# Pseudomonas aeruginosa ABC transporter domain-containing protein (PA14_49480)

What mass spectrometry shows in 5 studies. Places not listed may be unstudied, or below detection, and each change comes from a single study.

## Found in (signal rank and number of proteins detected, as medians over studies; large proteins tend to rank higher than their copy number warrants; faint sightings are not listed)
  cultured cells | no. 1100 of 2700 (5 studies, 1000 to 2800)

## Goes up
  nutrient-replete growth vs 48 h nitrogen starvation — Pseudomonas aeruginosa UCBPP-PA14 cells in MOPS minimal medium — 7.5x (n=4)

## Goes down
  10 µM calprotectin vs untreated — Pseudomonas aeruginosa PA14 cells grown in metal-replete chemically defined medium — 1.5x (n=5)
  24 h carbon starvation (after nitrogen starvation) vs 48 h nitrogen starvation — Pseudomonas aeruginosa UCBPP-PA14 cells in MOPS minimal medium — 5.6x (n=4)